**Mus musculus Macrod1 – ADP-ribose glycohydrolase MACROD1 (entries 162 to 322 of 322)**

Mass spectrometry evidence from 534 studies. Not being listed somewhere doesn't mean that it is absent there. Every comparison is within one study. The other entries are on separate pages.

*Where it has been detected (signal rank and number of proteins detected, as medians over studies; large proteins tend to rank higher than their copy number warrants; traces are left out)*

embryonic fibroblasts; no. 4100 of 8000 (6 studies, 1700 to 5800)
primary neurons; no. 4400 of 9200 (1 study)
BV-2 cells; no. 4100 of 8100 (1 study)
lung tumor; no. 3100 of 4400 (1 study)
small cell lung cancer cells; no. 3500 of 5700 (1 study)
γδT17 cells; no. 3700 of 6100 (1 study)
BMA3.1A7 cells; no. 3500 of 5500 (1 study)
pericytes; no. 3400 of 5000 (1 study)
bone marrow-derived macrophages; no. 3800 of 6300 (5 studies, 3100 to 4500)
lung fibroblasts; no. 4100 of 7100 (1 study)
spleen B cells; no. 3800 of 5900 (2 studies, 3200 to 4300)
LM3 cells; no. 3800 of 5800 (1 study)
liver sinusoidal endothelial cells; no. 4000 of 6500 (1 study)
cancer-associated fibroblasts; no. 3700 of 5500 (1 study)
mIMCD3 cells; no. 3800 of 5500 (1 study)
cytotoxic T cells; no. 4300 of 6800 (2 studies, 3900 to 4700)
blood progenitor cells; no. 4700 of 8300 (1 study)
CD8+ T cells; no. 4600 of 7100 (7 studies, 2400 to 5500)
cortical neurons; no. 4800 of 6900 (3 studies, 3000 to 4900)
spinal cord stem cell cultures; no. 5200 of 7700 (1 study)
large intestine; no. 5100 of 7300 (1 study)
spinal cord macrophages; no. 5600 of 8400 (1 study)

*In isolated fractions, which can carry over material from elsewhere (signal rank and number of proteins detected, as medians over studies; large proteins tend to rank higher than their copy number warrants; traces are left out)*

skeletal muscle, soluble fraction; no. 200 of 3100 (1 study)
heart, mitochondria; no. 190 of 1100 (13 studies, middle half 170 to 260)
skeletal muscle, mitochondria; no. 190 of 1000 (1 study)
heart, membranes; no. 390 of 3800 (2 studies, 290 to 490)
skeletal muscle, myofibrillar fraction; no. 280 of 1100 (1 study)
skeletal muscle, cytosol; no. 340 of 1500 (1 study)
blood plasma, extracellular vesicles; no. 350 of 1500 (1 study)
brown adipose tissue, mitochondria; no. 310 of 1100 (6 studies, 210 to 510)
heart, decellularized extracellular matrix; no. 510 of 2600 (1 study)
brain, mitochondria; no. 640 of 3100 (1 study)
liver, mitochondria; no. 600 of 2300 (2 studies, 580 to 620)
liver, cytoplasm; no. 1100 of 6600 (1 study)
liver, nuclear extract; no. 1100 of 6500 (1 study)
heart left ventricle, soluble fraction; no. 1000 of 5500 (1 study)
hippocampus, synaptosomes; no. 1200 of 6600 (2 studies, 1100 to 1400)
gastrocnemius muscle, soluble fraction; no. 1000 of 4300 (1 study)
brain and spinal cord, myelin; no. 1100 of 4400 (1 study)
lung, nuclear extract; no. 1600 of 7400 (1 study)
cerebral cortex, synaptosomes; no. 1800 of 8100 (1 study)
bone marrow, membranes; no. 1900 of 8500 (1 study)
kidney, nuclear extract; no. 1800 of 7200 (1 study)

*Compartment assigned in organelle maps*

mitochondrion (UniProt gives nucleus); E14TG2a cells

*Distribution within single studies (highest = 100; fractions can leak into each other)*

heart mitochondria 100, brown adipose tissue mitochondria 49, liver mitochondria 26, kidney mitochondria 22
right ventricle 100, left ventricle 68, right atrium 22, left atrium 21
skeletal muscle 100, heart 47, cerebellum 33, telencephalon 25, down to liver 17
kidney 100, lung 73, thymus 16, spleen 9
skeletal muscle 100, muscle-tendon junction 76, tendon 14
liver 100, kidney 67, brain 49
heart 100, skeletal muscle 72, stomach 14, bone marrow 11, down to large intestine 4
dorsal root ganglion 100, dorsal spinal cord 68, sciatic nerve 60, paw skin 48
fractions of 4T1 cells: blebbisomes 100, motile vesicles 66, 2800 g pellet 46, large extracellular vesicles 23, down to small extracellular vesicles 7

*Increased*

Lactobacillus reuteri lysate vs untreated, day 8 of differentiation, in 3T3-L1 adipocytes differentiated in culture: 1.6-fold (n=4)
rapamycin vs no rapamycin, both with anti-IgM + anti-CD40 + IL-4, in primary B cells from mouse lymph nodes, activated in culture: 1.9-fold (n=3)
MYCi361 vs untreated, both activated, in primary B cells from mouse lymph nodes: 1.8-fold (n=3)
quizartinib (24 h) vs untreated, in mouse Ba/F3 cells expressing FLT3-ITD with the insertion in the juxtamembrane domain: 1.7-fold (n=4)
4 weeks vs 1 week of age, in brain of C57BL/6J mice: 2.7-fold (n=9)
Acly shRNA knockdown vs control, in mouse C3H10T1/2 cells: 1.8-fold (n=3)
50 nM rapamycin (40 h) vs DMSO in Ctu1 knockout cells, in mouse EPP2 pancreatic cancer cells with doxycycline-induced Cas9: 1.9-fold (n=5)
50 nM rapamycin (40 h) vs DMSO in Elp3 knockout cells, in mouse EPP2 pancreatic cancer cells with doxycycline-induced Cas9: 1.9-fold (n=5)
differentiated enterocyte-like state (Wnt inhibition with IWP-2) vs crypt-like state (Wnt stimulation with CHIR99021), in mini-gut organoids grown from mouse Lgr5+ intestinal stem cells in Matrigel: 1.8-fold (n=3)
differentiated (Wnt inhibition, IWP-2) vs crypt-like (Wnt stimulation, CHIR99021), in mini-gut organoids grown in Matrigel from mouse Lgr5+ intestinal stem cells: 1.9-fold (n=3)
4 weeks vs 1 week of age, in kidney of C57BL/6J mice: 1.8-fold (n=10)
NPLC0393 vs no NPLC0393, both with CCl4, in liver of male C57BL/6 mice: 2.9-fold (n=3)
4 weeks vs 1 week of age, in liver of C57BL/6J mice: 3.5-fold (n=10)
p62 T352A knock-in vs p62 wild type, both with hepatocyte Atg7 knockout, in cytoplasmic fraction of livers from 3-month-old C57BL/6 mice: 2.1-fold
Ndufs4 knockout vs non-targeting control, in allograft tumors of mouse melanoma cells grown in C57BL/6 mice: 2-fold (n=4)
4F mini-oocytes (day 21) vs in vivo fully grown oocytes, in oocyte-like cells (mini-oocytes) induced in culture from mouse embryonic stem cells vs fully grown oocytes collected from ovaries of mice: 2.9-fold (n=3)
8F mini-oocytes (day 21) vs in vivo fully grown oocytes, in oocyte-like cells (mini-oocytes) induced in culture from mouse embryonic stem cells vs fully grown oocytes collected from ovaries of mice: 2.6-fold (n=3)
24 h 2D culture of primary hepatocytes vs whole liver, in primary hepatocytes isolated from liver of adult male C57BL/6NTac mice and 2D-cultured vs liver of adult male C57BL/6NTac mice: 1.7-fold (n=8)
ERK inhibitor (24 h) vs DMSO, in primary myoblasts isolated from mouse gastrocnemius muscle and expanded in culture: 2.5-fold (n=3)
zygotene vs leptotene spermatocytes, in sorted male germ cells from mouse testis: 2.3-fold (n=3)
early diplotene vs late pachytene spermatocytes, in sorted male germ cells from mouse testis: 1.7-fold (n=3)
cold (5 °C) vs thermoneutral (30 °C), 3 weeks, in subcutaneous white adipose tissue of male C57BL/6J mice: 1.9-fold (n=5)

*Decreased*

high-fat diet vs regular chow diet, 6 months, in aorta of Ldlr-deficient mice: 1.7-fold (n=4)
LPS + IL-4 stimulation vs naive, in primary B cells from mouse lymph nodes, activated in culture: 2.3-fold (n=3)
LPS and IL-4 (24 h) vs naive, in CD19+ B cells sorted from lymph nodes of adult C57BL/6 mice: 1.5-fold (n=3)
anti-CD40 + IL-4 (40 h) vs naive, in B cells purified from lymph nodes of adult C57BL/6 mice: 3.2-fold (n=3)
anti-IgM (40 h) vs naive, in B cells purified from lymph nodes of adult C57BL/6 mice: 2.3-fold (n=3)
anti-IgM + anti-CD40 (40 h) vs naive, in B cells purified from lymph nodes of adult C57BL/6 mice: 2.7-fold (n=3)
anti-IgM + anti-CD40 + IL-4 (40 h) vs naive, in B cells purified from lymph nodes of adult C57BL/6 mice: 3.2-fold (n=3)
anti-IgM + IL-4 (40 h) vs naive, in B cells purified from lymph nodes of adult C57BL/6 mice: 2.9-fold (n=3)
Compound 27 Elovl1 inhibitor (5 days) vs vehicle, in cytoplasmic fraction of bone marrow cells from INR leukemic mice co-cultured with bone marrow endothelial cells: 1.7-fold (n=3)
Compound 27 Elovl1 inhibitor (7 days) vs vehicle, in membrane fraction of bone marrow cells from INR leukemic mice co-cultured with bone marrow endothelial cells: 3.6-fold (n=3)
Fa2h knockout vs wild type, at 13 months of age, in myelin purified from brains of mice: 1.3-fold (n=3)
cold (6 °C) for 7 days vs thermoneutrality (30 °C), in crude mitochondrial fraction from brown adipose tissue of adult mice: 2.4-fold (n=3)
late G1 (high phospho-Rb) vs G0/early G1 (low phospho-Rb), in activated OT-1 CD8 T cells expanded in culture from mouse lymph nodes, fixed and sorted by cell cycle phase: 1.6-fold (n=3)
CD3/CD28 stimulation for 48 h vs not stimulated, Foxk1 knockout, in CD8+ T cells from wild-type mice: 2.2-fold (n=4)
wild-type C. rodentium-attached cells (6 dpi) vs uninfected, in EpCAM+ colonic epithelial cells sorted from distal colon of C57BL/6 mice: 2.3-fold (n=3)
CRM12 C. rodentium-attached cells (6 dpi) vs uninfected, in EpCAM+ colonic epithelial cells sorted from distal colon of C57BL/6 mice: 1.9-fold (n=3)
Usp30 knockout vs wild type, IL-2 maintained, in in vitro activated cytotoxic T lymphocytes from mouse, maintained in IL-2: 4.3-fold (n=4)
Usp30 knockout vs wild type, both restimulated with anti-CD3 for 4.5 h, in in vitro activated cytotoxic T lymphocytes from mouse, maintained in IL-2: 4-fold (n=4)
Usp30 knockout vs wild type, both restimulated with anti-CD3 for 4.5 h plus cycloheximide, in in vitro activated cytotoxic T lymphocytes from mouse, maintained in IL-2: 4.1-fold (n=4)
48 h of epiblast-like cell induction vs untreated, in mouse embryonic stem cells (E14TG2a) differentiated towards epiblast-like cells: 3.2-fold (n=4)
72 h of epiblast-like cell induction vs untreated, in mouse embryonic stem cells (E14TG2a) differentiated towards epiblast-like cells: 2.5-fold (n=4)
serum/LIF steady state vs 2iL ground state, in mouse E14Tg2a embryonic stem cells: quantified only in 2iL ground state (n=3)
epiblast-like stem cells (72 h) vs 2iL ground state, in mouse E14Tg2a embryonic stem cells: 3-fold (n=3)
2iL to serum/LIF for 3 days vs 2iL, in mouse E14Tg2a embryonic stem cells: 2.3-fold (n=3)
2iL to serum/LIF for 7 days vs 2iL, in mouse E14Tg2a embryonic stem cells: quantified only in 2iL ground state (n=3)
COX10 knockout vs wild type, in gastrocnemius muscle of adult male mice: 1.5-fold (n=3)
Bud23 knockout (Mck-Cre) vs Cre-negative littermate control, in hearts of 26-day-old Bud23 fl/fl mice: 2.2-fold (n=3)
Ssbp1 knockout vs control, in ultrapure mitochondria isolated from hearts of 17-week-old mice: 1.4-fold (n=5)
heterozygous Chchd10 mutant knock-in vs wild type, in heart tissue of mice: 2.4-fold (n=4)
cardiac-specific Cox10 knockout vs wild type, in heart of young mice: 1.7-fold (n=5)
Tfam knockout vs control, in Percoll-purified mitochondria from hearts of mice: 2-fold (n=2)
Mterf4 knockout vs control, in Percoll-purified mitochondria from hearts of mice: 2.2-fold (n=4)
Lrpprc knockout vs control, in Percoll-purified mitochondria from hearts of mice: 1.9-fold (n=3)
Barth syndrome model vs wild type, both given solvent, in heart tissue of mice: 2.3-fold (n=3)
AAV wild-type Rbm20 vs PBS, in wild-type mice, in hearts of mice: 1.4-fold (n=4)
CCDC134 knockout vs control sgRen, in Hoxb8-immortalized myeloid progenitors from C57BL/6 mice differentiated into macrophages in culture: 1.5-fold (n=4)
wild-type Citrobacter rodentium infection vs uninfected, in intestinal epithelial cells isolated from the colon of mice: 2-fold (n=2)
unilateral ureteral obstruction vs sham operation, in kidney of adult mice: 7.9-fold (n=5)
DEN-induced tumor vs saline-treated liver, in mitochondria isolated from liver of adult C3H/HeJ mice: 2-fold (n=8)
DEN-induced tumor vs nontumor tissue of DEN-treated mice, in mitochondria isolated from liver of adult C3H/HeJ mice: 3.1-fold (n=9)
Apc/Smad4 intestinal cancer cachexia vs wild-type littermates, females, in liver of C57BL/6N-background mice: 1.3-fold (n=2)
Apc/Smad4 intestinal cancer cachexia vs wild-type littermates, males, in liver of C57BL/6N-background mice: 1.3-fold (n=2)
CDAHFD vs regular chow, in liver of mice: 1.6-fold (n=6)
CCl4 vs olive oil control, in liver of male C57BL/6 mice: 2-fold (n=3)
HPRT1 DsiRNA lipid nanoparticles vs no lipid nanoparticles, wild type, in liver of mice: 1.5-fold (n=3)
hepatocyte Tsc1 knockout with RagA GTP vs wild type, in livers of adult female mice after 24 h fasting: 1.7-fold (n=4)
advanced NASH (fibrotic) vs normal, in liver of mice: 1.5-fold (n=8)
liver-specific Lonp1 knockout vs wild type, in liver of mice: 1.7-fold (n=3)
hepatocyte-specific Atg7 knockout vs control, in cytoplasmic fraction of livers from 3-month-old C57BL/6 mice: 3.3-fold
hepatocyte Atg7 knockout with p62 S351A vs control, in cytoplasmic fraction of livers from 3-month-old C57BL/6 mice: 2.5-fold
hepatocyte Atg7 knockout with p62 T352A vs control, in cytoplasmic fraction of livers from 3-month-old C57BL/6 mice: 2.2-fold
bleomycin (21 days) vs PBS, in wild type, in lung of adult C57BL/6J mice: 1.3-fold (n=3)
IL-4 and IL-33 vs untreated, in cultured primary mouse mast cells: 1.5-fold (n=4)
low arginine vs normal arginine medium, both with DMSO, in mouse MBEC4 brain microvascular endothelial cells: 1.8-fold (n=3)
low arginine vs normal arginine medium, both with GCN2iB, in mouse MBEC4 brain microvascular endothelial cells: 1.6-fold (n=3)
Erk1 R84H vs wild-type Erk1, day 3, in NIH3T3 mouse fibroblast stable clones expressing human Erk1: 2.1-fold (n=3)
postnatal day 5 vs day 2, in oocytes isolated from mouse ovaries: 3.1-fold (n=6)
postnatal day 10 vs day 5, in oocytes isolated from mouse ovaries: 1.6-fold (n=6)
postnatal day 15 vs day 10, in oocytes isolated from mouse ovaries: 1.7-fold (n=6)
treated vs untreated, in proximal colon of mice: 1.6-fold (n=8)
Pkp2 conditional knockout vs control, in right ventricle of mice: 1.8-fold (n=5)
high-fat diet, L-NAME and chronic hypoxia vs standard chow diet, in right ventricle of adult mice: 1.6-fold (n=4)
activated (CD11a-positive) vs control (CD11a-negative) CD4+ T cells, in P2rx7 knockout mice, in flow-sorted splenic CD4+ T cells from Plasmodium chabaudi-infected mice at day 6 of infection: quantified only in P2rx7-/- control (n=3)
high-fat diet vs control diet, in subcutaneous white adipose tissue of adult male C57BL/6 mice: 1.8-fold (n=6)
Mov10l1 conditional knockout vs littermate control, in testes of adult mice: 1.6-fold (n=5)
high-fat diet vs control diet, in visceral white adipose tissue of adult male C57BL/6 mice: 1.9-fold (n=6)

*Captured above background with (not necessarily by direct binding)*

DBT antibody IP vs IgG IP, wild-type mice, in anti-DBT immunoprecipitates from heart lysates of mice: quantified only in DBT IP WT (n=3)
SSBP1 antibody vs PABPC1 antibody, in antibody-guided proximity-labeling pull-downs from mouse RAW264.7 macrophage cells: 3.5-fold (n=3)

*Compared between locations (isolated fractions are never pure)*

MoVes vs small EVs, in extracellular vesicles from mouse 4T1 breast cancer cells: 11-fold higher (n=3)
MoVes vs large EVs, in extracellular vesicles from mouse 4T1 breast cancer cells: 2.5-fold higher (n=3)
isolated brain endothelial cells vs full brain tissue, in Mus musculus: 1.7-fold higher (n=4)
cerebellum vs frontal cortex, in Mus musculus: 1.8-fold higher (n=8)
heart vs brown adipose tissue, in Mus musculus mitochondria: 2.3-fold higher (n=5)
heart vs skeletal muscle, in Mus musculus: 1.7-fold lower (n=4)
kidney vs brain, in Mus musculus: 1.3-fold higher (n=2)
kidney vs liver, ZT4, in Mus musculus nuclear extract: 2.1-fold lower (n=3)
kidney vs liver, ZT10, in Mus musculus nuclear extract: 3.1-fold lower (n=3)
left atrium vs left ventricle, in heart tissue of mice: 3.3-fold lower (n=3)
Lgr5-high cells vs Lgr5-low cells, in Mus musculus: 1.5-fold higher (n=12)
liver vs heart, in Mus musculus mitochondria: 3.9-fold lower (n=5)
liver vs brain, in Mus musculus: 2-fold higher (n=2)
lung vs kidney, in Mus musculus: 1.6-fold lower (n=3)
lung vs liver, ZT10, in Mus musculus nuclear extract: 2.9-fold lower (n=3)
right atrium vs right ventricle, in heart tissue of mice: 4.4-fold lower (n=3)
tendon vs central muscle, in soleus muscle of mice, dissected into parts: 6.5-fold lower (n=4)
tendon vs muscle-tendon junction, in soleus muscle of mice, dissected into parts: 5.5-fold lower (n=4)